== PI 42:5 ==

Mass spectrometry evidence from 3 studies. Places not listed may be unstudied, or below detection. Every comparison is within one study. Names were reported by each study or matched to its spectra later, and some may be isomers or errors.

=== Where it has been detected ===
* BT-549 cells (Homo sapiens): 1 study
* liver (Mus musculus): 1 study
* Neuro2A cells (Mus musculus): 1 study

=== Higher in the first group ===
* Fads2 knockout vs wild type [liver of 8-10 week old male C57BL/6J mice]: 6.6x (n=3)